== Lipids detected in human umbilical cord blood plasma by negative-mode reversed-phase LC-MS (1 to 165 of 330) ==

Umbilical cord blood was collected at birth from infants in a Michigan mother–infant cohort, and its plasma lipids were profiled by untargeted reversed-phase LC-MS in negative ion mode. Cord blood reflects the fetal circulation at delivery. It is shaped both by placental transfer of maternal lipids and by the fetus's own metabolism.

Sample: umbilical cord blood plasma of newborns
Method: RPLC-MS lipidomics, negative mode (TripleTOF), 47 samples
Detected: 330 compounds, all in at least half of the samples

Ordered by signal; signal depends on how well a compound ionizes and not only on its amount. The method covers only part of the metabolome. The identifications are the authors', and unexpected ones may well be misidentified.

1. FA 18:0
2. FA 16:0
3. FA 18:1
4. FA 18:2
5. LPC 16:0
6. Arachidonic acid
7. PC 36:4
8. PC 38:4
9. FA 20:0
10. SM 34:1
11. PC 36:3
12. PE 38:4
13. PC 34:2
14. LPC 20:4
15. FAHFA 38:2
16. Cer 42:1;O2
17. PC 38:3
18. LPC 18:0
19. PC 34:1
20. LPC 18:2
21. LPC 18:1
22. PE P-36:4
23. SM 40:1
24. PE 38:6
25. PC 38:6
26. SM 34:2
27. PE P-38:5
28. PE P-38:6
29. PE P-38:4
30. SM 42:3
31. FAHFA 36:1
32. PE 36:4
33. PI 38:4
34. FAHFA 34:2
35. Cer 42:2;O2
36. PC 34:0
37. PC 36:2
38. PE 40:6
39. FA 20:2
40. FA 22:0
41. SM 40:2
42. PC 36:1
43. SM 42:2
44. PI 38:3
45. PE 38:5
46. FAHFA 36:3
47. PC 38:5
48. SM 42:1
49. FA 24:0
50. SM 36:1
51. LPC 20:3
52. PE P-40:6
53. FA 20:1
54. SM 35:1
55. SM 32:1
56. PC 40:6
57. FA 24:1
58. Cer 34:1;O2
59. Cer 40:1;O2
60. SM 41:1
61. PC 32:0
62. Cer 40:0;O2
63. LPE 22:6
64. SM 40:0
65. SM 36:2
66. FAHFA 40:3
67. LPE 20:4
68. Cer 41:1;O2
69. SM 41:2
70. PE P-36:3
71. PE 36:2
72. PE P-40:4
73. PC 32:1
74. FAHFA 38:4
75. PE 36:3
76. SM 34:0
77. PC 40:5
78. LPC 16:1
79. FAHFA 38:3
80. PE 38:3
81. PC 36:5
82. SM 38:1
83. PE P-34:1
84. Cer 43:1;O2
85. PE P-40:5
86. PE 34:2
87. SM 33:1
88. PE P-38:3
89. PC 34:3
90. FA 24:2
91. LPC 22:6
92. FA 22:3
93. PC 40:8
94. PE 40:5
95. PG 36:0
96. SM 38:2
97. PC P-36:4
98. SM 36:0
99. LPE 16:0
100. LPE 18:0
101. PC 40:4
102. FAHFA 40:4
103. FA 22:1
104. LPE 18:2
105. PC 30:0
106. Cer 34:0;O2
107. PE P-36:2
108. FAHFA 38:6
109. SM 42:4
110. PC P-38:4
111. SM 43:2
112. PC P-34:0
113. LPE 18:1
114. PC 38:2
115. SM 39:1
116. Cer 41:2;O2
117. PC P-32:0
118. PE P-40:3
119. PE P-34:2
120. Cer 40:2;O2
121. SM 41:0
122. PE 40:7
123. FAHFA 35:0
124. PC P-34:1
125. PE 36:1
126. Cer 36:1;O2
127. PE P-36:1
128. PI 36:4
129. PC 37:4
130. Cer 36:0;O2
131. PC 38:7
132. Cer 38:1;O2
133. LPE 22:5
134. PE P-37:4
135. Cer 39:1;O2
136. SM 41:3;O2
137. FAHFA 40:5
138. PE 36:0
139. FA 22:2
140. Cer 37:1;O2
141. FAHFA 30:2
142. PC 32:2
143. GlcCer 34:1;O2
144. PE 36:5
145. PC P-36:2
146. PC P-42:4
147. LPE 20:3
148. GlcCer 40:1;O2
149. LPC 22:5
150. PC P-38:5
151. PE 32:1
152. PC 35:4
153. SM 44:3
154. PE 37:5
155. PE P-42:6
156. SM 32:2
157. PE P-39:6
158. PI 38:5
159. PE P-42:4
160. PE 37:4
161. FA 24:3
162. FAHFA 39:3
163. PC 37:3
164. PI 40:5
165. PE 40:4

Free fatty acids lead the list, including stearic, palmitic, oleic and linoleic acid. Arachidonic acid and arachidonate-containing species such as PC 38:4 and LPC 20:4 rank relatively high, consistent with the known enrichment of long-chain polyunsaturated fatty acids in fetal blood.